## SLC1A5, Amino acid transporter, Cavia porcellus

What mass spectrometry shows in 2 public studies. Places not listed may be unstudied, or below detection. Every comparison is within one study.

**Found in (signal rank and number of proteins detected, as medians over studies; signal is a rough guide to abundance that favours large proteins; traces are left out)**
• retina: no. 2400 of 6600 (1 study)
• sclera: no. 3500 of 6100 (1 study)
• choroid: no. 4500 of 6700 (1 study)

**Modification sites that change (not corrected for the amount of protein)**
• S474 phosphorylation (XP_013002381.2): left ventricle free wall of guinea pig hearts | aortic constriction plus isoproterenol heart failure vs sham control | 2.1× higher (n=4)